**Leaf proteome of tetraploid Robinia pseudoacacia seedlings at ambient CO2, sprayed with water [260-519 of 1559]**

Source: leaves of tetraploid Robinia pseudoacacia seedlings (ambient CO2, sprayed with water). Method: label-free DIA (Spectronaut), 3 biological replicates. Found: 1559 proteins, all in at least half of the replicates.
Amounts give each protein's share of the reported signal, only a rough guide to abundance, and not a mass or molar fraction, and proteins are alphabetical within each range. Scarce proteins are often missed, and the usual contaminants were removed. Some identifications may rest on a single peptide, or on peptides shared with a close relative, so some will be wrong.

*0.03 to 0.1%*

| Id | Name | Matched species |
| --- | --- | --- |
| A0A0U2C354 | Aquaporin PIP21 | Robinia pseudoacacia |
| A0A1C7D3X3 | 30S ribosomal protein S8, chloroplastic | Robinia pseudoacacia |
| atp8 | Mitochondrial protein YMF19 | Lotus japonicus |
| B2CP02 | Starch synthase, chloroplastic/amyloplastic | Lotus japonicus |
| clpP | ATP-dependent Clp protease proteolytic subunit | Lotus japonicus |
| cox2 | Cytochrome c oxidase subunit 2 | Lotus japonicus |
| G8JZ50 | Alcohol dehydrogenase | Lotus japonicus |
| H2CSU6 | Isoprene synthase | Robinia pseudoacacia |
| I3RZK3 | Uncharacterized protein | Lotus japonicus |
| I3S079 | Peroxidase | Lotus japonicus |
| I3S0G2 | Formamidase | Lotus japonicus |
| I3S0R6 | Thioredoxin domain-containing protein | Lotus japonicus |
| I3S146 | Thioredoxin domain-containing protein | Lotus japonicus |
| I3S1Y2 | V-type proton ATPase subunit E | Lotus japonicus |
| I3S209 | Uncharacterized protein | Lotus japonicus |
| I3S289 | Small nuclear ribonucleoprotein G | Lotus japonicus |
| I3S2N1 | Hydroxymethylbilane synthase | Lotus japonicus |
| I3S3C3 | Cytochrome b5 heme-binding domain-containing protein | Lotus japonicus |
| I3S3I9 | E1_dh domain-containing protein | Lotus japonicus |
| I3S3M4 | S10_plectin domain-containing protein | Lotus japonicus |
| I3S3Y8 | Uncharacterized protein | Lotus japonicus |
| I3S445 | Uncharacterized protein | Lotus japonicus |
| I3S4J9 | 4-hydroxy-3-methylbut-2-enyl diphosphate reductase | Lotus japonicus |
| I3S4M3 | Uncharacterized protein | Lotus japonicus |
| I3S544 | 60S ribosomal protein L38 | Lotus japonicus |
| I3S5S4 | 40S ribosomal protein S27 | Lotus japonicus |
| I3S617 | ATP synthase subunit d, mitochondrial | Lotus japonicus |
| I3S6R4 | Glutaredoxin-dependent peroxiredoxin | Lotus japonicus |
| I3S6Y1 | Small ubiquitin-related modifier | Lotus japonicus |
| I3S991 | SAM_MPBQ_MSBQ_MT domain-containing protein | Lotus japonicus |
| I3S9N9 | Uncharacterized protein | Lotus japonicus |
| I3SAF6 | Large ribosomal subunit protein uL6 alpha-beta domain-containing protein | Lotus japonicus |
| I3SAJ9 | DLH domain-containing protein | Lotus japonicus |
| I3SBM4 | Uncharacterized protein | Lotus japonicus |
| I3SBX7 | Cysteine proteinase inhibitor | Lotus japonicus |
| I3SCF1 | Pept_C1 domain-containing protein | Lotus japonicus |
| I3SDA7 | CAAD domain-containing protein | Lotus japonicus |
| I3SDK6 | PKS_ER domain-containing protein | Lotus japonicus |
| I3SF89 | Peptidase_M16_C domain-containing protein | Lotus japonicus |
| I3SFU5 | 4-hydroxy-4-methyl-2-oxoglutarate aldolase | Lotus japonicus |
| I3SFZ1 | PsbP domain-containing protein | Lotus japonicus |
| I3SGH2 | Lil3 protein | Lotus japonicus |
| I3SI08 | ADF-H domain-containing protein | Lotus japonicus |
| I3SIQ8 | 40S ribosomal protein S8 | Lotus japonicus |
| I3SJ57 | Guanosine nucleotide diphosphate dissociation inhibitor | Lotus japonicus |
| I3SJA9 | Proteasome subunit alpha type | Lotus japonicus |
| I3SJC9 | Ribosomal_S10 domain-containing protein | Lotus japonicus |
| I3SJT0 | Rhodanese domain-containing protein | Lotus japonicus |
| I3SL85 | Cytochrome c domain-containing protein | Lotus japonicus |
| I3SLR4 | S4 RNA-binding domain-containing protein | Lotus japonicus |
| I3SMI9 | 40S ribosomal protein S15 | Lotus japonicus |
| I3SMX7 | Epimerase domain-containing protein | Lotus japonicus |
| I3SN18 | AB hydrolase-1 domain-containing protein | Lotus japonicus |
| I3SNF4 | Ribonucloprotein | Lotus japonicus |
| I3SPJ0 | Uncharacterized protein | Lotus japonicus |
| I3SQC8 | Chlorophyll a-b binding protein, chloroplastic | Lotus japonicus |
| I3SQF0 | Uncharacterized protein | Lotus japonicus |
| I3SRY2 | Enoyl-ACP reductase | Lotus japonicus |
| I3SS25 | Aldedh domain-containing protein | Lotus japonicus |
| I3SS93 | Aldedh domain-containing protein | Lotus japonicus |
| I3ST63 | Alpha-D-phosphohexomutase alpha/beta/alpha domain-containing protein | Lotus japonicus |
| I3STV4 | S-formylglutathione hydrolase | Lotus japonicus |
| I3STY8 | Peptidyl-prolyl cis-trans isomerase | Lotus japonicus |
| I3SU60 | ADP-ribosylation factor | Lotus japonicus |
| I3SUC5 | 3-hydroxyisobutyryl-CoA hydrolase | Lotus japonicus |
| I3SVV5 | Peptidyl-prolyl cis-trans isomerase | Lotus japonicus |
| I3SWH4 | Uncharacterized protein | Lotus japonicus |
| I3SZL1 | ATP synthase A/B type C-terminal domain-containing protein | Lotus japonicus |
| I3T056 | Peroxidase | Lotus japonicus |
| I3T0P0 | Aspartyl aminopeptidase | Lotus japonicus |
| I3T0Y0 | Glutathione peroxidase | Lotus japonicus |
| I3T1I8 | Proteasome subunit alpha type | Lotus japonicus |
| I3T1K7 | Uncharacterized protein | Lotus japonicus |
| I3T266 | Tubulin-specific chaperone A | Lotus japonicus |
| I3T2A1 | Ozone-responsive stress-related protein | Lotus japonicus |
| I3T2G7 | S4 RNA-binding domain-containing protein | Lotus japonicus |
| I3T314 | Epimerase domain-containing protein | Lotus japonicus |
| I3T4V1 | HIT domain-containing protein | Lotus japonicus |
| I3T5H1 | Peptidase M16 N-terminal domain-containing protein | Lotus japonicus |
| I3T5T3 | Uncharacterized protein | Lotus japonicus |
| I3T5Z3 | (3R)-hydroxymyristoyl-[acyl-carrier-protein] dehydratase | Lotus japonicus |
| I3T649 | ACB domain-containing protein | Lotus japonicus |
| I3T6V6 | Aldo_ket_red domain-containing protein | Lotus japonicus |
| I3TAA8 | Lipoxygenase domain-containing protein | Lotus japonicus |
| I3TAN0 | GDSL esterase/lipase | Lotus japonicus |
| LjPEPC1 | Phosphoenolpyruvate carboxylase | Lotus japonicus |
| nad9 | NADH dehydrogenase subunit 9 | Lotus japonicus |
| OPR | 12-oxophytodienoate reductase | Lotus japonicus |
| Q40204 | RAB1D | Lotus japonicus |
| Q403G6 | Dihydroflavonol 4-reductase | Lotus japonicus |
| RAN1A/RAN1B | GTP-binding nuclear protein Ran1A | Lotus japonicus |
| sodB | Superoxide dismutase | Lotus japonicus |
| SrGLU5 | (1->3)-beta-glucan endohydrolase | Sesbania rostrata |

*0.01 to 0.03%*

| Id | Protein name | Matched species |
| --- | --- | --- |
| A0A1C7D403 | 30S ribosomal protein S15, chloroplastic | Robinia pseudoacacia |
| A0A291NHK0 | ANS | Lotus filicaulis |
| A0A291NHL4 | Chalcone synthase | Lotus sessilifolius |
| ALN | Allantoinase | Robinia pseudoacacia |
| B6S390 | Phenylalanine ammonia-lyase | Robinia pseudoacacia |
| cob | Cytochrome b | Lotus japonicus |
| G8D4Y1 | Ribulose bisphosphate carboxylase large chain | Lotus corniculatus |
| gad1 | Glutamate decarboxylase | Lotus japonicus |
| gsh-px1 | Glutathione peroxidase | Lotus japonicus |
| I3RZE0 | Cysteine synthase | Lotus japonicus |
| I3RZE7 | 2-oxoacid_dh domain-containing protein | Lotus japonicus |
| I3RZK6 | VDAC2.1 | Lotus japonicus |
| I3RZX6 | ATP-dependent Clp protease proteolytic subunit | Lotus japonicus |
| I3S034 | S-adenosylmethionine synthetase N-terminal domain-containing protein | Lotus japonicus |
| I3S077 | GST C-terminal domain-containing protein | Lotus japonicus |
| I3S0I2 | Red chlorophyll catabolite reductase | Lotus japonicus |
| I3S141 | Profilin | Lotus japonicus |
| I3S185 | NAD(P)-bd_dom domain-containing protein | Lotus japonicus |
| I3S1F2 | WHy domain-containing protein | Lotus japonicus |
| I3S1R6 | small monomeric GTPase | Lotus japonicus |
| I3S1U8 | Glutathione S-transferase | Lotus japonicus |
| I3S2J6 | Glucosamine_iso domain-containing protein | Lotus japonicus |
| I3S2Z8 | Plasma membrane-associated cation-binding protein 1 | Lotus japonicus |
| I3S3D5 | PDZ domain-containing protein | Lotus japonicus |
| I3S3T7 | Uncharacterized protein | Lotus japonicus |
| I3S3Y9 | Peptidylprolyl isomerase | Lotus japonicus |
| I3S3Z8 | Large ribosomal subunit protein uL18c | Lotus japonicus |
| I3S4F8 | Ribosomal_L28e domain-containing protein | Lotus japonicus |
| I3S4G0 | Ferredoxin-thioredoxin reductase catalytic chain, chloroplastic | Lotus japonicus |
| I3S4X3 | PCI domain-containing protein | Lotus japonicus |
| I3S5E9 | J domain-containing protein | Lotus japonicus |
| I3S5S1 | V-type proton ATPase subunit E | Lotus japonicus |
| I3S685 | Aldo_ket_red domain-containing protein | Lotus japonicus |
| I3S6C5 | Proteasome subunit alpha type | Lotus japonicus |
| I3S6J0 | Annexin | Lotus japonicus |
| I3S6N5 | CUE domain-containing protein | Lotus japonicus |
| I3S6W2 | Histone H2A | Lotus japonicus |
| I3S754 | B box-type domain-containing protein | Lotus japonicus |
| I3S7K2 | Adenine phosphoribosyltransferase | Lotus japonicus |
| I3S8A5 | Glucose-1-phosphate adenylyltransferase | Lotus japonicus |
| I3S8P8 | Signal peptidase complex subunit 3 | Lotus japonicus |
| I3S8Q7 | NADH-ubiquinone reductase complex 1 MLRQ subunit | Lotus japonicus |
| I3S916 | Thioredoxin domain-containing protein | Lotus japonicus |
| I3S931 | Ribosome-recycling factor, chloroplastic | Lotus japonicus |
| I3S932 | Large ribosomal subunit protein uL11c | Lotus japonicus |
| I3S963 | 40S ribosomal protein S17 | Lotus japonicus |
| I3S9D4 | Phospholipase D | Lotus japonicus |
| I3S9R2 | Ribosomal protein L30 ferredoxin-like fold domain-containing protein | Lotus japonicus |
| I3S9T7 | Protochlorophyllide reductase | Lotus japonicus |
| I3S9T9 | Cysteine synthase | Lotus japonicus |
| I3SA72 | Uncharacterized protein | Lotus japonicus |
| I3SAB2 | ATP synthase 24 kDa subunit, mitochondrial | Lotus japonicus |
| I3SAG9 | Large ribosomal subunit protein uL3c | Lotus japonicus |
| I3SAH2 | Enoyl-[acyl-carrier-protein] reductase [NADH], chloroplastic | Lotus japonicus |
| I3SAK6 | NAD(P)H-quinone oxidoreductase subunit O, chloroplastic | Lotus japonicus |
| I3SAR1 | Uncharacterized protein | Lotus japonicus |
| I3SAS6 | Macrophage migration inhibitory factor homolog | Lotus japonicus |
| I3SB18 | ACOX domain-containing protein | Lotus japonicus |
| I3SBD5 | Ubiquitin receptor RAD23 | Lotus japonicus |
| I3SC31 | Malic_M domain-containing protein | Lotus japonicus |
| I3SCE0 | Dihydrothymine dehydrogenase | Lotus japonicus |
| I3SDS8 | Translocon-associated protein subunit beta | Lotus japonicus |
| I3SDW4 | Fructose-bisphosphate aldolase | Lotus japonicus |
| I3SE83 | 50S ribosomal protein L31 | Lotus japonicus |
| I3SEA8 | AAA domain-containing protein | Lotus japonicus |
| I3SEG3 | Ribosomal_L16 domain-containing protein | Lotus japonicus |
| I3SEI1 | Malonyl-CoA:ACP transacylase (MAT) domain-containing protein | Lotus japonicus |
| I3SEX4 | Pyruvate dehydrogenase E1 component subunit beta | Lotus japonicus |
| I3SEY4 | ATP citrate synthase | Lotus japonicus |
| I3SFD4 | Peptidyl-prolyl cis-trans isomerase | Lotus japonicus |
| I3SFE6 | Aminotran_1_2 domain-containing protein | Lotus japonicus |
| I3SFQ7 | 50S ribosomal protein L21, chloroplastic | Lotus japonicus |
| I3SG26 | UBC core domain-containing protein | Lotus japonicus |
| I3SG74 | Ribosomal_S7 domain-containing protein | Lotus japonicus |
| I3SGQ3 | Uncharacterized protein | Lotus japonicus |
| I3SGX9 | Coatomer subunit delta | Lotus japonicus |
| I3SGZ6 | Uncharacterized protein | Lotus japonicus |
| I3SIH2 | Ornithine carbamoyltransferase | Lotus japonicus |
| I3SIM7 | UDP-arabinopyranose mutase | Lotus japonicus |
| I3SJL6 | Inhibitor I9 domain-containing protein | Lotus japonicus |
| I3SJS5 | PsbP domain-containing protein | Lotus japonicus |
| I3SJZ8 | Peptidylprolyl isomerase | Lotus japonicus |
| I3SKF4 | Methyltransf_11 domain-containing protein | Lotus japonicus |
| I3SKS5 | Alba domain-containing protein | Lotus japonicus |
| I3SKZ0 | Fibrillarin | Lotus japonicus |
| I3SL18 | Aldo_ket_red domain-containing protein | Lotus japonicus |
| I3SLS1 | Gamma-glutamylcyclotransferase | Lotus japonicus |
| I3SLV8 | ATP synthase subunit gamma, mitochondrial | Lotus japonicus |
| I3SM84 | Photosystem I reaction center subunit psaK, chloroplastic | Lotus japonicus |
| I3SMB4 | Peroxidase | Lotus japonicus |
| I3SMC1 | PITH domain-containing protein | Lotus japonicus |
| I3SMT5 | Superoxide dismutase | Lotus japonicus |
| I3SMU1 | Ligase_CoA domain-containing protein | Lotus japonicus |
| I3SN79 | Cysteine proteinase inhibitor | Lotus japonicus |
| I3SN81 | Proton gradient regulation 5 | Lotus japonicus |
| I3SNN1 | PALP domain-containing protein | Lotus japonicus |
| I3SPI3 | RRM domain-containing protein | Lotus japonicus |
| I3SPV6 | Protein groES | Lotus japonicus |
| I3SQ78 | S-adenosylmethionine synthase | Lotus japonicus |
| I3SQW5 | Photosynthetic NDH subunit of lumenal location 3, chloroplastic | Lotus japonicus |
| I3SR75 | Lipoyl-binding domain-containing protein | Lotus japonicus |
| I3SRG4 | Lactamase_B domain-containing protein | Lotus japonicus |
| I3SSB5 | NADH dehydrogenase [ubiquinone] 1 alpha subcomplex subunit 13 | Lotus japonicus |
| I3SSY2 | NAD(P)-bd_dom domain-containing protein | Lotus japonicus |
| I3ST02 | PspA/IM30 family protein | Lotus japonicus |
| I3ST18 | Translation elongation factor EFG/EF2 domain-containing protein | Lotus japonicus |
| I3STC5 | HABP4_PAI-RBP1 domain-containing protein | Lotus japonicus |
| I3STV2 | SAM_MPBQ_MSBQ_MT domain-containing protein | Lotus japonicus |
| I3SU67 | U6 snRNA-associated Sm-like protein LSm3 | Lotus japonicus |
| I3SUH8 | Usp domain-containing protein | Lotus japonicus |
| I3SUK1 | cobW domain-containing protein | Lotus japonicus |
| I3SUR0 | Uncharacterized protein | Lotus japonicus |
| I3SVJ6 | Peptide-methionine (R)-S-oxide reductase | Lotus japonicus |
| I3SWG3 | Protein disulfide-isomerase | Lotus japonicus |
| I3SWL7 | Isocitrate dehydrogenase | Lotus japonicus |
| I3SWU0 | Peptidase_M16_C domain-containing protein | Lotus japonicus |
| I3SWV1 | Caffeoyl-CoA O-methyltransferase | Lotus japonicus |
| I3SWY2 | aminodeoxychorismate lyase | Lotus japonicus |
| I3SXE0 | TPR_REGION domain-containing protein | Lotus japonicus |
| I3SYB8 | TPM_phosphatase domain-containing protein | Lotus japonicus |
| I3SYD3 | Uncharacterized protein | Lotus japonicus |
| I3SYE9 | Uncharacterized protein | Lotus japonicus |
| I3T075 | Inorganic diphosphatase | Lotus japonicus |
| I3T0C7 | Aquaporin | Lotus japonicus |
| I3T0F9 | Peptide-methionine (R)-S-oxide reductase | Lotus japonicus |
| I3T0N6 | PGM_PMM_I domain-containing protein | Lotus japonicus |
| I3T103 | 4-(cytidine-5'-diphospho)-2-C-methyl-D-erythritol kinase | Lotus japonicus |
| I3T1T0 | Adenosylhomocysteinase | Lotus japonicus |
| I3T1V7 | 40S ribosomal protein S12 | Lotus japonicus |
| I3T2A9 | Uncharacterized protein | Lotus japonicus |
| I3T2K3 | EF-hand domain-containing protein | Lotus japonicus |
| I3T3E6 | Methenyltetrahydrofolate cyclohydrolase | Lotus japonicus |
| I3T3P4 | Ribosomal protein L30 ferredoxin-like fold domain-containing protein | Lotus japonicus |
| I3T3P9 | Protein kinase domain-containing protein | Lotus japonicus |
| I3T4H4 | Mitochondrial carnitine/acylcarnitine carrier-like protein | Lotus japonicus |
| I3T4N1 | NIR_SIR domain-containing protein | Lotus japonicus |
| I3T4N3 | Phosphogluconate dehydrogenase (NADP(+)-dependent, decarboxylating) | Lotus japonicus |
| I3T553 | PII protein | Lotus japonicus |
| I3T5F6 | PGR5-like protein 1A, chloroplastic | Lotus japonicus |
| I3T6G2 | D-fructose-1,6-bisphosphate 1-phosphohydrolase | Lotus japonicus |
| I3T6Q6 | NmrA domain-containing protein | Lotus japonicus |
| I3T701 | Nitronate monooxygenase domain-containing protein | Lotus japonicus |
| I3T7A2 | AB hydrolase-1 domain-containing protein | Lotus japonicus |
| I3T7Y8 | NADP-dependent oxidoreductase domain-containing protein | Lotus japonicus |
| I3T846 | Ribosomal protein L22e | Lotus japonicus |
| I3T8Q2 | Ribosomal_S13_N domain-containing protein | Lotus japonicus |
| I3T8U1 | Glutathione peroxidase | Lotus japonicus |
| I3T8U7 | PKS_ER domain-containing protein | Lotus japonicus |
| I3T913 | glutathione transferase | Lotus japonicus |
| I3TA99 | Proteasome subunit alpha type | Lotus japonicus |
| I3TAJ2 | Lipocln_cytosolic_FA-bd_dom domain-containing protein | Lotus japonicus |
| I3TAJ8 | Glyoxalase I | Lotus japonicus |
| LjCYP74C2 | 9/13-hydroperoxide lyase | Lotus japonicus |
| LjPAL8 | Phenylalanine ammonia-lyase | Lotus japonicus |
| matK | Maturase K | Sesbania sesban |
| ndhH | NAD(P)H-quinone oxidoreductase subunit H, chloroplastic | Lotus japonicus |
| ndhI | NAD(P)H-quinone oxidoreductase subunit I, chloroplastic | Robinia pseudoacacia |
| OSC5 | Terpene cyclase/mutase family member | Lotus japonicus |
| PGDH | Phosphogluconate dehydrogenase (NADP(+)-dependent, decarboxylating) | Robinia pseudoacacia |
| pin1 | Peptidyl-prolyl cis-trans isomerase | Lotus japonicus |
| Q05JY0 | NmrA domain-containing protein | Lotus japonicus |
| Q41160 | Putative bark agglutinin LECRPA3 | Robinia pseudoacacia |
| Q41399 | Chalcone reductase | Sesbania rostrata |
| sbp | Selenium binding protein | Lotus japonicus |
| Sec13-like 1 | SEC13 family protein | Lotus japonicus |
| SrGLU3 | (1->3)-beta-glucan endohydrolase | Sesbania rostrata |
| srha4 | Plasma membrane ATPase | Sesbania rostrata |